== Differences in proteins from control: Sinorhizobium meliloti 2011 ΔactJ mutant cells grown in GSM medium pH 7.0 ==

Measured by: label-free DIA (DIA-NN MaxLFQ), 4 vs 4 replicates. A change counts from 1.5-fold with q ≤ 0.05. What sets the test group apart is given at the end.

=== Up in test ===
  R03107 – L-proline cis-4-hydroxylase  8.4x, 4/4 agree
  SMc02156 – Major antigenic peptide PEB  6.4x, 4/4 agree
  SMc04128 – Heavy metal transporting ATPase  5.9x, 4/4 agree
  SMc00814 – Hypothetical signal peptide protein  4.8x, 4/4 agree
  SMc00109 – Probable transcriptional regulator  4.7x, 4/4 agree
  SMa1134 – DUF305 domain-containing protein  4.7x, 4/4 agree
  katA – Catalase A  4.2x, 4/4 agree
  SMc01557 – Hypothetical signal peptide protein  4.1x, 4/4 agree
  nosL – NosL copper chaperone  4x, 4/4 agree
  hemA – 5-aminolevulinate synthase  4x, 4/4 agree
  SMa1207 – Transcriptional regulator, CAP/Crp family  3.9x, 4/4 agree
  hspC2 – HspC2 heat shock protein  3.9x, 4/4 agree
  mexF1 – Efflux pump membrane transporter  3.1x, 4/4 agree
  SMc00084 – Uncharacterized protein  3.1x, 4/4 agree
  nex18 – Nex18 Symbiotically induced conserved protein  2.2x, 4/4 agree
  SMc00922 – Probable cytosine/uracil/thiamine/allantoin permease  2.2x, 4/4 agree
  moaA – GTP 3',8-cyclase  2.1x, 4/4 agree
  SMc00548 – Conserved hypothetical signal peptide protein  2.1x, 4/4 agree
  SMa2041 – Oxidoreductase  2.1x, 4/4 agree
  fixI – Nitrogen fixation protein FixI  2.1x, 4/4 agree
  SMa1086 – CBS domain-containing protein  2x, 4/4 agree
  R01728 – UPF0758 protein R01728  2x, 4/4 agree
  cyoA – Ubiquinol oxidase polypeptide II  2x, 4/4 agree
  dlhH – Probable carboxymethylenebutenolidase  1.9x, 4/4 agree
  SMc02283 – Copper-containing oxidoreductase signal peptide protein  1.9x, 4/4 agree
  SMc01242 – Signal peptide protein  1.9x, 4/4 agree
  SMc05008 – Hypothetical signal peptide protein  1.9x, 4/4 agree
  SMc01583 – Glucose/Sorbosone dehydrogenase domain-containing protein  1.8x, 4/4 agree
  SMc02523 – Transcription regulator LysR family  1.8x, 4/4 agree
  exoN – UTP--glucose-1-phosphate uridylyltransferase  1.8x, 4/4 agree
  SMc01619 – Oxidoreductase  1.8x, 4/4 agree
  SM_b21516 – YkuD domain-containing protein  1.8x, 4/4 agree
  ald – Alanine dehydrogenase  1.7x, 4/4 agree
  SMa1126 – Zinc metalloprotease  1.7x, 4/4 agree
  SMc00346 – Hypothetical transmembrane protein  1.7x, 4/4 agree
  smoK – C6 polyol ABC transporter, ATP-binding component  1.7x, 4/4 agree
  bla – beta-lactamase  1.7x, 4/4 agree
  SMc01002 – CBS domain-containing protein  1.7x, 4/4 agree
  rpoH2 – RNA polymerase sigma factor  1.7x, 4/4 agree
  ku – Non-homologous end joining protein Ku  1.7x, 4/4 agree
  acpXL – Acyl carrier protein AcpXL  1.6x, 4/4 agree
  atpI – F0F1 ATP synthase, subunit I transmembrane protein  1.6x, 4/4 agree
  rkpR OR kpsE – RkpR  1.6x, 4/4 agree
  SM_b20723 – Iron ABC transporter periplasmic solute-binding protein  1.6x, 4/4 agree
  SM_b20347 – Transcriptional regulator  1.6x, 4/4 agree
  leuC – 3-isopropylmalate dehydratase large subunit  1.6x, 4/4 agree
  SMa1082 – Spy/CpxP family protein refolding chaperone  1.6x, 4/4 agree
  lppB – Lipoprotein  1.6x, 4/4 agree
  nosZ – Nitrous-oxide reductase  1.6x, 4/4 agree
  SMa1041 – Copper binding protein  1.6x, 4/4 agree
  katG – Catalase-peroxidase  1.5x, 4/4 agree
  SMc01488 – Hypothetical transmembrane protein  1.5x, 4/4 agree
  SMc00591 – Signal peptide protein  1.5x, 4/4 agree
  azu1 – Pseudoazurin  1.5x, 4/4 agree
  ispG – 4-hydroxy-3-methylbut-2-en-1-yl diphosphate synthase (flavodoxin)  1.5x, 4/4 agree

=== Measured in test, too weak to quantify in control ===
  mexE1 – Multidrug efflux system transmembrane protein  4/4 replicates
  SMc01788 – Signal peptide protein  4/4 replicates
  cah – Carbonic anhydrase  4/4 replicates
  napA – Periplasmic nitrate reductase  4/4 replicates
  fixG – Nitrogen fixation protein FixG  4/4 replicates
  exoA – Succinoglycan biosynthesis protein ExoA  4/4 replicates

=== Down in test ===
  exsC – 6-carboxy-5,6,7,8-tetrahydropterin synthase  2.6x, 4/4 agree
  SMc01769 – Murein L,D-transpeptidase  2.2x, 4/4 agree
  mcpU – Probable chemoreceptor (Methyl-accepting chemotaxis) transmembrane protein  2.2x, 4/4 agree
  flgG – Flagellar basal-body rod protein FlgG  2.2x, 4/4 agree
  SMc01658 – Ferric iron reductase  2x, 4/4 agree
  SMc04442 – Acetyltransferase  1.8x, 4/4 agree
  SMa1746 – ABC transporter, periplasmic solute-binding protein  1.7x, 4/4 agree
  SMc01516 – DUF2325 domain-containing protein  1.7x, 4/4 agree
  tdk – Thymidine kinase  1.7x, 4/4 agree
  atsA – Arylsulfatase  1.7x, 4/4 agree
  SM_b21154 – VOC domain-containing protein  1.7x, 4/4 agree
  mcpX – Probable chemoreceptor (Methyl-accepting chemotaxis) transmembrane protein  1.6x, 4/4 agree
  rpsR – Small ribosomal subunit protein bS18  1.6x, 4/4 agree
  mraZ – Transcriptional regulator MraZ  1.6x, 4/4 agree
  dnaA – Chromosomal replication initiator protein DnaA  1.6x, 4/4 agree
  rplX – Large ribosomal subunit protein uL24  1.6x, 4/4 agree
  SMc00655 – Flagellar export protein FliJ  1.6x, 4/4 agree
  thtR – Exported sulfurtransferase, Rhodanese protein  1.5x, 4/4 agree
  mnmG – tRNA uridine 5-carboxymethylaminomethyl modification enzyme MnmG  1.5x, 4/4 agree

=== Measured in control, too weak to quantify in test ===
  cyaD2 – Adenylate/guanylate cyclase transmembrane protein  4/4 replicates

What differed: 25 µM ZnSO4 vs control, ΔactJ mutant. S. meliloti 2011 cells lacking the ActJ response regulator were grown in GSM medium at pH 7.0. They were given 25 µM zinc sulfate for 2 h and compared with untreated mutant cells. ActJ and its partner kinase ActK form a two-component system first described for its role in acid tolerance.

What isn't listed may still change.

The heavy-metal-transporting ATPase SMc04128, the MexE1/MexF1 efflux system, catalase KatA and the NosL copper chaperone increase. This set largely matches the zinc response of wild-type cells. Most decreases are small and include flagellar and chemotaxis proteins.